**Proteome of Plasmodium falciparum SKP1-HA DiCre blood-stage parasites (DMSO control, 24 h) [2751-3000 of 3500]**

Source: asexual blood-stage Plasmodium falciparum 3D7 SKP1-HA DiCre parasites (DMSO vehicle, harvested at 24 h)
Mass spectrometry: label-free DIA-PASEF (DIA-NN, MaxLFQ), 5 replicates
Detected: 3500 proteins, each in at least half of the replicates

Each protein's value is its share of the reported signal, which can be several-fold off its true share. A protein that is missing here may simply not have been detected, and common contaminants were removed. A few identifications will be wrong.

rank,gene,accession,name,share (ppm),found_in
2751,PF3D7_1436200,Q8ILA2,Basal complex protein BCP1,20,5/5
2752,PF14_0570,Q8IKN4,NAD(P)H-hydrate epimerase,20,5/5
2753,PF3D7_0713100,Q8IBW5,Pfmc-2TM Maurer's cleft two transmembrane protein,20,5/5
2754,PF3D7_0530700,Q8I3G1,Methyltransferase domain-containing protein,20,5/5
2755,PF3D7_1104800,Q8IIV4,"Metabolite/drug transporter, putative",20,4/5
2756,PF3D7_1034800,A0A143ZYJ4,Uncharacterized protein,20,5/5
2757,PF3D7_0823000,Q8IB64,"Serine/threonine protein kinase VPS15, putative",20,5/5
2758,PF3D7_1448100,Q8IKZ4,Uncharacterized protein,20,5/5
2759,PF3D7_0418100,Q8I1Q6,"Protein SOC1, putative",20,5/5
2760,PF3D7_0416200,Q8I1S5,Uncharacterized protein,20,4/5
2761,PF3D7_0612200,C6KSW6,Leucine-rich repeat protein,20,5/5
2762,PF3D7_1356600,Q8IDD6,"Regulator of chromosome condensation, putative",20,5/5
2763,PF3D7_0514100,Q8I3W6,DNA 3'-5' helicase,20,5/5
2764,PF3D7_0515300,Q8I3V5,phosphatidylinositol 3-kinase,20,5/5
2765,PF3D7_1450900,Q8IKW7,"Acetyl-CoA acetyltransferase, putative",20,5/5
2766,PF3D7_0803400,Q8IAN4,"DNA repair and recombination protein RAD54, putative",20,5/5
2767,PF3D7_1011100,Q8IJT4,Uncharacterized protein,20,5/5
2768,PF3D7_0412300,Q9U0G7,"Phosphopantothenoylcysteine synthetase, putative",20,5/5
2769,PF3D7_1024000,Q8IJG5,JAB1/MPN/MOV34 metalloenzyme domain-containing protein,20,4/5
2770,PF3D7_1432900,Q8ILD3,"SF-assemblin, putative",20,4/5
2771,FD,Q8IED5,"Ferredoxin, apicoplast",20,5/5
2772,PF3D7_1430400,Q8ILG0,Autophagy protein 5,20,5/5
2773,PF3D7_0610700,C6KSV2,Transcription factor Pcc1,20,5/5
2774,PF3D7_1455700,Q8IKS1,Asparagine-rich protein,19,5/5
2775,PF3D7_1245300,Q8I4X8,"NEDD8-conjugating enzyme UBC12, putative",19,5/5
2776,PF3D7_1102900,Q8IIX2,Plasmodium RESA N-terminal domain-containing protein,19,5/5
2777,PF3D7_1016800,Q8IJN0,Plasmodium RESA N-terminal domain-containing protein,19,5/5
2778,PF3D7_1363500,A0A5K1K929,"CCR4 domain-containing protein 2, putative",19,5/5
2779,PF3D7_0717100,C0H4N1,Macro domain-containing protein,19,5/5
2780,PF3D7_0407500,C0H498,"Mitochondrial carrier protein, putative",19,5/5
2781,PF3D7_1019700,Q8IJK5,Uncharacterized protein,19,5/5
2782,PF3D7_0414600,Q8I1U2,"Acylated pleckstrin-homology domain-containing protein, putative",19,5/5
2783,PF3D7_1035500,Q8IJ54,Merozoite surface protein 6,19,5/5
2784,PF3D7_1238000,A0A144A0I2,"COPI associated protein, putative",19,4/5
2785,PMRT1,Q8II12,Plasma membrane resident transporter 1,19,4/5
2786,IscA1,O96161,Iron-sulfur assembly protein IscA1,19,4/5
2787,PF3D7_1214600,Q8I5R0,"Adrenodoxin-type ferredoxin, putative",19,5/5
2788,PF3D7_0509600,Q8I408,asparagine--tRNA ligase,19,5/5
2789,PF3D7_1105500,Q8I714,Centrin-4,19,4/5
2790,PF3D7_1015400,Q8IJP1,RecQ mediated genome instability protein 1 OB-fold domain-containing protein,19,5/5
2791,PF3D7_0502200,Q8I478,"Protein Mpv17, putative",19,4/5
2792,PF3D7_1126100,Q8IIA3,"Autophagy-related protein 7, putative",19,5/5
2793,PF3D7_0405800,Q8I1X0,Uncharacterized protein,19,5/5
2794,PF3D7_1021200,Q8IJJ1,Uncharacterized protein,19,5/5
2795,PF3D7_0526300,Q8I3K2,"WD repeat-containing protein 55, putative",19,5/5
2796,PF3D7_1142300,Q8IHU2,Uncharacterized protein,19,5/5
2797,PF3D7_0724600,Q8IBK6,"Protein kinase, putative",19,5/5
2798,PF3D7_1366000,Q8ID49,Uncharacterized protein,19,5/5
2799,PF3D7_1228700,Q8I5D1,Uncharacterized protein,19,5/5
2800,PF3D7_1465100,Q8IKI7,"Conserved oligomeric Golgi complex subunit 6, putative",19,5/5
2801,PF3D7_0717600,A0A143ZVJ7,Uncharacterized protein,19,5/5
2802,PF3D7_0310900,O77357,Uncharacterized protein,19,5/5
2803,PF3D7_1369600,A0A5K1K942,Uncharacterized protein,19,5/5
2804,PF3D7_1207600,Q8I0X4,tRNA dimethylallyltransferase,19,5/5
2805,PF3D7_1422200,Q8ILN0,Uncharacterized protein,19,5/5
2806,PF3D7_0620100,C6KT41,"ATP synthase-associated protein, putative",19,5/5
2807,PF3D7_1210400,Q8I5U5,"General transcription factor 3C polypeptide 5, putative",19,5/5
2808,PF3D7_0113700,Q8I2E1,"Heat shock protein 40, type II",19,5/5
2809,PF3D7_0628800,C6KTC3,Glutamyl-tRNA(Gln) amidotransferase subunit B,19,5/5
2810,Sir2B,Q8IKW2,NAD-dependent protein deacetylase Sir2B,19,5/5
2811,PF3D7_1014400,Q8IJQ1,Cyclin-dependent kinase 2 homolog,19,4/5
2812,PF3D7_1221600,Q8I5J7,"Protein TSSC1, putative",19,5/5
2813,PF3D7_1344900,A0A5K1K8J8,Uncharacterized protein,19,5/5
2814,PF3D7_0802500,C0H4Q9,"Inositol 5-phosphatase, putative",19,5/5
2815,PF3D7_1126700,Q8II97,"Autophagy-related protein 23, putative",19,5/5
2816,PF3D7_0416100,Q8I1S6,Glutamyl-tRNA(Gln) amidotransferase subunit A,19,4/5
2817,PF3D7_1450300,Q8IKX3,"NADPH--cytochrome P450 reductase, putative",19,4/5
2818,PF3D7_1420900,Q8ILP1,mannose-1-phosphate guanylyltransferase,18,4/5
2819,PF3D7_1304700,Q76NM8,Cyclin,18,5/5
2820,PF3D7_0317400,O77383,"DNA replication complex GINS protein, putative",18,5/5
2821,PF3D7_1437500,Q8IL91,YrhK domain-containing protein,18,5/5
2822,PF3D7_0621100,C6KT49,Uncharacterized protein,18,5/5
2823,PF3D7_0826600,Q8IB99,"SNARE protein, putative",18,3/5
2824,PF3D7_1025200,C6S3D4,"ATP synthase mitochondrial F1 complex assembly factor 2, putative",18,5/5
2825,PF3D7_1348200,Q8IDL7,Pre-mRNA-splicing factor SLU7,18,5/5
2826,PF3D7_0212200,O96202,"Ribosomal protein L12, mitochondrial, putative",18,4/5
2827,PF3D7_1437600,Q8IL90,Uncharacterized protein,18,5/5
2828,PF3D7_0314300,O97275,Derlin,18,5/5
2829,PF3D7_1229000,Q8I5C8,Uncharacterized protein,18,5/5
2830,PF3D7_0213000,O96211,Uncharacterized protein,18,4/5
2831,PF3D7_1359100,Q8IDB3,riboflavin kinase,18,5/5
2832,PF3D7_1146900,C6S3G6,Protein YIPF,18,4/5
2833,PF3D7_1226500,Q8I5F2,"Heptatricopeptide repeat and RAP domain-containing protein, putative",18,5/5
2834,PF3D7_0322300,O97295,O-acyltransferase,18,3/5
2835,PF3D7_1402100,Q8IM68,tRNA pseudouridine(55) synthase,18,5/5
2836,PF3D7_1220600,Q8I5K7,Uncharacterized protein,18,4/5
2837,PF3D7_1114700,Q8IIL5,non-specific serine/threonine protein kinase,18,5/5
2838,PF3D7_1345200,A0A5K1K8X1,"Rhomboid protease ROM6, putative",18,5/5
2839,PF3D7_0905700.1,A0A143ZWA3,"Autophagy-related protein 3, putative",18,4/5
2840,PF3D7_0715500,Q8IBU5,"ATP synthase subunit epsilon, mitochondrial, putative",18,4/5
2841,PF3D7_1452500,Q8IKV1,"Syntaxin-6, putative",18,4/5
2842,PF3D7_1228300,Q8I5D5,non-specific serine/threonine protein kinase,18,4/5
2843,PF3D7_0903600.1,A0A143ZVB6,Uncharacterized protein,18,5/5
2844,PF3D7_0404600,Q8I1Y3,Uncharacterized protein,18,5/5
2845,PF3D7_1113000,Q8IIN2,Uncharacterized protein,18,5/5
2846,PF3D7_0826300,Q8IB96,"SPRY domain, putative",18,4/5
2847,PF3D7_0910600,Q8I346,SNARE protein,18,5/5
2848,PF3D7_0727500,Q8IBI2,"mTERF domain-containing protein, putative",18,5/5
2849,PF3D7_0207000,Q7KWJ2,Merozoite surface protein 4,18,5/5
2850,PF3D7_0925300,Q8I2Q5,"Proline--tRNA ligase, putative",18,5/5
2851,PF3D7_1343800,C0H5G6,Chloroquine resistance marker protein,18,4/5
2852,PF3D7_1369200,A0A5K1K8M3,Development protein,18,5/5
2853,PF3D7_0308700,O77326,Uncharacterized protein,18,5/5
2854,PF3D7_1205000,Q8I5Z5,Uncharacterized protein PF3D7_1205000,18,5/5
2855,PF3D7_1111900,Q8IIP4,ubiquitinyl hydrolase 1,18,5/5
2856,PF3D7_0807400,C0H4S7,"Coenzyme Q-binding protein COQ10 homolog, mitochondrial",18,5/5
2857,PF3D7_1350400,C0H5H9,"Ubiquitin-activating enzyme E1, putative",18,4/5
2858,PF3D7_1346600,A0A5K1K8Y5,DUF6827 domain-containing protein,18,5/5
2859,PF3D7_0302700,Q9NDU7,"CDGSH iron-sulfur domain-containing protein, putative",18,4/5
2860,PF3D7_0207800,O96165,Serine repeat antigen 3,18,5/5
2861,PF3D7_1432600,Q8ILD6,Rad4 beta-hairpin domain-containing protein,18,5/5
2862,PF3D7_0805000,C0H4R4,"Alpha/beta hydrolase, putative",18,5/5
2863,PF3D7_1360300,A0A5K1K8P5,Uncharacterized protein,17,5/5
2864,PF3D7_0606100,C6KSQ9,Negative elongation factor E,17,4/5
2865,PF3D7_1253000,Q8I4Q6,Gametocyte erythrocyte cytosolic protein,17,5/5
2866,PF3D7_0216200,O96240,DNA/RNA-binding protein Alba-like domain-containing protein,17,5/5
2867,PF3D7_1243000,Q8I4Z9,"Syntaxin, Qa-SNARE family",17,5/5
2868,PF3D7_0917800,Q8I2X5,Uncharacterized protein,17,5/5
2869,PF3D7_1428100,Q8ILI4,"WW domain-binding protein 11, putative",17,4/5
2870,PF3D7_0524100,Q8I3M4,Uncharacterized protein,17,5/5
2871,PF3D7_0212000,O96200,"GDP-fructose:GMP antiporter, putative",17,4/5
2872,PF3D7_1429100,Q8ILH3,"Apicoplast ribosomal protein L15, putative",17,5/5
2873,PF3D7_0828500,Q8IBB6,Translation initiation factor eIF2B subunit alpha,17,5/5
2874,PF3D7_0422600,Q8IFP0,Uncharacterized protein,17,5/5
2875,PF3D7_1019600,Q8IJK6,PH domain-containing protein,17,5/5
2876,PF3D7_0916900,Q8I2Y4,"Zinc finger protein, putative",17,5/5
2877,PF3D7_1366700,Q8ID41,Uncharacterized protein,17,4/5
2878,PF3D7_0622500,C6KT62,16S rRNA (uracil(1498)-N(3))-methyltransferase,17,5/5
2879,PF3D7_1222600,Q8I5I9,AP2 domain transcription factor AP2-G,17,5/5
2880,PF3D7_0206500,O96158,Uncharacterized protein,17,5/5
2881,PF3D7_0413800,Q8I1U9,"50S ribosomal protein L10, putative",17,5/5
2882,PF3D7_0415800,Q8I1S9,"RING zinc finger protein, putative",17,4/5
2883,PF3D7_0827600,Q8IBA8,S1 motif domain-containing protein,17,3/5
2884,PF3D7_1474300,Q8IK95,"DNA repair metallo-beta-lactamase protein, putative",17,5/5
2885,PF3D7_0206000,O96154,"DNA repair protein RAD2, putative",17,5/5
2886,PF3D7_1214900,Q8I5Q7,Uncharacterized protein,17,5/5
2887,PF3D7_1338000,C0H5F8,"LMBR1 domain-containing protein, putative",17,5/5
2888,PF3D7_1359700,C0H5J3,Uncharacterized protein,17,4/5
2889,PF3D7_0108100,Q8I260,Uncharacterized protein,17,5/5
2890,PF3D7_1462400,Q8IKL0,Uncharacterized protein,17,5/5
2891,PF3D7_1328000,A0A5K1K950,Inner centromere protein ARK-binding domain-containing protein,17,4/5
2892,PF3D7_0609900,C6KSU6,Tetratricopeptide repeat protein,17,5/5
2893,PF3D7_1441600,Q8IL54,Maspardin,17,5/5
2894,PF3D7_1324500,Q8IE72,"DEAD box helicase, putative",17,5/5
2895,PF3D7_0804400,Q8IAP0,"Methionine aminopeptidase 1c, putative",17,5/5
2896,PF3D7_0515900,Q8I3U9,"NLI interacting factor-like phosphatase, putative",17,5/5
2897,PF3D7_0102800,Q8I2B2,"Seipin domain-containing protein, putative",17,5/5
2898,PF3D7_0518700,Q8I3S3,mRNA-binding protein PUF1,17,5/5
2899,PF3D7_1216000,Q8I5P7,"Serine--tRNA ligase, cytoplasmic",17,5/5
2900,PF3D7_1229600,Q8I5C3,SAP domain-containing protein,17,5/5
2901,PF3D7_0527300,Q8I3J2,Methionine aminopeptidase,17,5/5
2902,PF3D7_0416300,Q8I1S4,"DNA helicase MCM9, putative",17,5/5
2903,PF3D7_0408100,Q9U0K5,Uncharacterized protein,17,5/5
2904,PF3D7_0319000,O77368,"P-type ATPase, putative",17,5/5
2905,PF3D7_0208700.1,Q8I662,RNA polymerase Rpb7-like N-terminal domain-containing protein,17,5/5
2906,PF3D7_1452300,Q8IKV3,Derlin,17,4/5
2907,PF3D7_0915300,Q8I2Z9,"Heptatricopeptide repeat-containing protein, putative",17,5/5
2908,PF3D7_0509900,Q8I405,Uncharacterized protein,16,5/5
2909,PF3D7_1112100,Q8IIP2,Protein kinase domain-containing protein,16,5/5
2910,PF3D7_0718100,Q8IBR9,Exported serine/threonine protein kinase,16,3/5
2911,PF3D7_0305100,O97236,Uncharacterized protein,16,5/5
2912,PF3D7_1449100,Q8IKY3,"CLASP domain-containing protein, putative",16,5/5
2913,PF3D7_1129500,A0A143ZYC4,"A/G-specific adenine glycosylase, putative",16,5/5
2914,RH5,Q8IFM5,Reticulocyte-binding protein homolog 5,16,5/5
2915,PF3D7_1146600,Q8IHQ2,"Oocyst rupture protein 1, putative",16,5/5
2916,PF3D7_1106500,Q8IIT8,Uncharacterized protein,16,5/5
2917,PF3D7_1317200,Q8IEE4,"AP2 domain transcription factor AP2-FG, putative",16,5/5
2918,CRK2,P61075,Cyclin-dependent kinase 2 homolog,16,5/5
2919,PF3D7_1349100,Q8IDK8,"Nucleoside diphosphate hydrolase, putative",16,5/5
2920,PF3D7_1445500,Q8IL18,Nuclear nucleic acid-binding protein C1D,16,5/5
2921,PF3D7_1339700,A0A5K1K969,Uncharacterized protein,16,4/5
2922,PF3D7_0619700,C6KT37,F-box domain-containing protein,16,5/5
2923,PF3D7_0104600,B9ZSI2,RAP domain-containing protein,16,5/5
2924,PF3D7_1017100,Q8IJM8,Rhoptry neck protein 12,16,5/5
2925,PF3D7_1415600,Q8ILU0,Uncharacterized protein,16,5/5
2926,PF3D7_1307900,Q8IEN6,"Tripartite motif protein, putative",16,5/5
2927,PF3D7_0817200,Q8IB08,Uncharacterized protein,16,5/5
2928,Q8ILY1,Q8ILY1,,16,5/5
2929,PF3D7_1355600,Q8IDE6,PhIL1 interacting protein PIP1,16,5/5
2930,PF3D7_0806300,C0H4S2,"Ferlin-like protein, putative",16,5/5
2931,PF3D7_1434400,Q8ILC0,Uncharacterized protein,16,5/5
2932,PF3D7_1029300,Q8IJB2,Uncharacterized protein,16,5/5
2933,PF3D7_0831300,C0H4Z6,Plasmodium RESA N-terminal domain-containing protein,16,5/5
2934,PF3D7_0609300,C6KSU0,Uncharacterized protein,16,5/5
2935,PF3D7_0806700,A0A143ZVL6,Uncharacterized protein,16,5/5
2936,PF3D7_0403800,Q8I1Z1,"Alpha/beta hydrolase, putative",16,4/5
2937,PF3D7_0816200,Q8IAZ9,"Vacuolar protein sorting-associated protein 2, putative",16,4/5
2938,PF3D7_0500900,Q8I491,non-specific serine/threonine protein kinase,16,5/5
2939,PF3D7_0813100,Q8IAW6,Uncharacterized protein,16,5/5
2940,PF3D7_1473900,Q8IK99,FMR1-interacting protein 1 conserved domain-containing protein,16,5/5
2941,PF3D7_1225900,Q8I5F8,Uncharacterized protein,16,5/5
2942,PF3D7_1430600,Q8ILF8,"Endonuclease/exonuclease/phosphatase family protein, putative",16,5/5
2943,PF3D7_1248100,Q8I4V3,tRNA N(3)-methylcytidine methyltransferase,16,3/5
2944,PF3D7_1250900,Q8I4S5,Uncharacterized protein,16,5/5
2945,PF3D7_0902000,C0H513,non-specific serine/threonine protein kinase,16,5/5
2946,PF3D7_0516300,Q8I3U5,"tRNA pseudouridine synthase, putative",16,5/5
2947,PF3D7_0705600,C0H4K7,"RNA helicase, putative",16,5/5
2948,PF3D7_1026600,Q8IJD6,Uncharacterized protein,16,4/5
2949,PF3D7_0203300,O96136,"ERCC1 nucleotide excision repair protein, putative",16,5/5
2950,PF3D7_1136700.1,Q8IHZ7,Uncharacterized protein,15,4/5
2951,PF3D7_1333500,Q8IDZ3,Uncharacterized protein,15,5/5
2952,PF3D7_1224600,Q8I5H1,Holocytochrome c-type synthase,15,5/5
2953,PF3D7_0933900,Q8I2H9,Pre-mRNA polyadenylation factor Fip1 domain-containing protein,15,5/5
2954,PF3D7_0512500,Q8I3Y1,Uncharacterized protein,15,5/5
2955,PF3D7_0114000,B9ZSJ2,Exported protein family 1,15,5/5
2956,PF3D7_0620400,C6KT44,Merozoite surface protein 10,15,4/5
2957,PF3D7_0704700,Q8IC23,"Phosphopantetheine adenylyltransferase, putative",15,5/5
2958,PF3D7_1325500,A0A5K1K8U8,Uncharacterized protein,15,4/5
2959,PF3D7_0520500,Q8I3Q5,"Phosphomethylpyrimidine kinase, putative",15,5/5
2960,PF3D7_1441500,Q8IL55,Uncharacterized protein,15,5/5
2961,PF3D7_1411600,A0A144A1B2,GTP-binding protein Obg1,15,5/5
2962,PF3D7_0522100,Q8I3P2,Uncharacterized protein,15,5/5
2963,PF3D7_0619600,C6KT36,Uncharacterized protein,15,5/5
2964,PF3D7_1001400,Q8IK22,Exported lipase 1,15,5/5
2965,PF3D7_1110300,Q8IIQ9,G-patch domain-containing protein,15,3/5
2966,PF3D7_0202700,O96130,Octaprenyl pyrophosphate synthase,15,4/5
2967,pTKL,Q8IIT5,Inactive protein tyrosine kinase pTKL,15,4/5
2968,PF3D7_1119700,Q8IIH0,Uncharacterized protein,15,5/5
2969,PF3D7_1322800,A0A5K1K836,Uncharacterized protein,15,5/5
2970,PF3D7_0314600,Q9Y011,CBF1-interacting co-repressor CIR N-terminal domain-containing protein,15,5/5
2971,PF3D7_1117900,Q8III9,Uncharacterized protein,15,5/5
2972,PF3D7_0714600,Q8IBV1,Uncharacterized protein,15,5/5
2973,MCA3,Q8ILT4,Metacaspase-3,15,5/5
2974,PF3D7_1220300,Q8I5L0,"Cell cycle associated protein, putative",15,4/5
2975,PF3D7_1440800,Q8IL62,"Major facilitator superfamily domain-containing protein, putative",15,5/5
2976,PF3D7_1415200,Q8ILU4,"DNA-directed RNA polymerases I and III subunit RPAC2, putative",15,4/5
2977,PF3D7_1421600,Q8ILN4,Uncharacterized protein,15,5/5
2978,PF3D7_0727300,Q8IBI4,DNA (Cytosine-5)-methyltransferase,15,4/5
2979,PF3D7_1235400,Q8I568,"TetQ family GTPase, putative",15,5/5
2980,PF3D7_1305500,Q8IER0,"Mitogen-activated protein kinase phosphatase 1, putative",15,5/5
2981,PF3D7_1201800,Q8I627,"Cytochrome c oxidase assembly protein COX19, putative",15,5/5
2982,CERLI2,Q8I1X7,Rhoptry surface protein CERLI2,15,3/5
2983,PF3D7_1231900,Q8I5A2,"WD repeat-containing protein, putative",15,5/5
2984,PF3D7_0626600,C6KTA2,Uncharacterized protein,15,5/5
2985,PF3D7_1208800,Q8I5W0,"Zinc finger protein, putative",15,5/5
2986,PF3D7_1324100,Q8IE76,Uncharacterized protein,15,5/5
2987,PF3D7_1247500,Q8I4V7,non-specific serine/threonine protein kinase,15,5/5
2988,PF3D7_1427000,Q8ILJ4,Trigger factor C-terminal domain-containing protein,15,5/5
2989,PF3D7_0708000,C0H4M2,"Cytoskeleton associated protein, putative",15,5/5
2990,PF3D7_1140300,Q8IHW2,"P-loop containing nucleoside triphosphate hydrolase, putative",14,5/5
2991,PF3D7_0511700,Q8I3Y9,EKC/KEOPS complex subunit CGI121,14,5/5
2992,PF3D7_0603000,C6KSN0,SDE2-like domain-containing protein,14,4/5
2993,PF3D7_1461800,A0A144A533,Uncharacterized protein,14,5/5
2994,PF3D7_0615300,C6KSZ4,"GPI-anchored wall transfer protein 1, putative",14,5/5
2995,PF3D7_1416300,Q8ILT3,"N-acyl-phosphatidylethanolamine-hydrolyzing phospholipase D, putative",14,5/5
2996,PF3D7_1244400,Q8I4Y7,"RNA-binding protein, putative",14,5/5
2997,RIPR,O97302,Rh5-interacting protein,14,4/5
2998,PF3D7_0408900.2,A0A143ZW87,tRNA N6-adenosine threonylcarbamoyltransferase,14,5/5
2999,PF3D7_0320600,Q9NFA1,Uncharacterized protein,14,5/5
3000,PMX,Q8IAS0,Plasmepsin X,14,4/5